# SLC30A7 (Zinc transporter 7), Gallus gallus

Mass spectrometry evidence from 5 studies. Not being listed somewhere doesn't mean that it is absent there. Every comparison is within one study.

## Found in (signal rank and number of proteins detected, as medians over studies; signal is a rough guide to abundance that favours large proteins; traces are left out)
chondrogenic micromass culture — rank 1900 of 5900 (1 study)
liver — rank 1900 of 5300 (1 study)
midbrain — rank 2200 of 5800 (1 study)
brain — rank 3900 of 6300 (1 study)

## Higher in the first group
day 15 vs day 1 of chondrogenic culture [chondrogenic micromass cultures from chicken embryonic limb bud chondroprogenitor cells]: 2x (n=3)
day 6 vs day 1 of chondrogenic culture [chondrogenic micromass cultures from chicken embryonic limb bud chondroprogenitor cells]: 2.3x (n=3)

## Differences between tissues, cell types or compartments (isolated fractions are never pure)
migrasomes (collagen) vs cell body [Gallus gallus embryo cells]: 1.6x higher (n=3)